## ALG6 – Alpha-1,3-glucosyltransferase in Sus scrofa

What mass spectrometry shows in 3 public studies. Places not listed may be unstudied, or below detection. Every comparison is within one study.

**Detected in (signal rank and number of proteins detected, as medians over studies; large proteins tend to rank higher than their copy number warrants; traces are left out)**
- pancreatic ductal organoids | #4800 of 8300 (1 study)
- lung | #4200 of 6100 (1 study)

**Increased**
- backfat of Ningxiang barrow pigs; 240 days vs 60 days of age: 1.3× (n=3)